PYCR2 (Pyrroline-5-carboxylate reductase), Chlorocebus sabaeus [A0A0D9RUU6]

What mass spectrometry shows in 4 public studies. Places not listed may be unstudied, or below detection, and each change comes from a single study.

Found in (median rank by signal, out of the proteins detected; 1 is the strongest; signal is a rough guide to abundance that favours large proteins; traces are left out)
COS-7 cells	#1500 of 7900 (1 study)
Vero E6 cells (Chlorocebus sabaeus with Severe acute respiratory syndrome coronavirus 2)	#1200 of 4400 (3 studies, 940 to 2500)
Vero E6 cells	#1800 of 5100 (2 studies, 780 to 2800)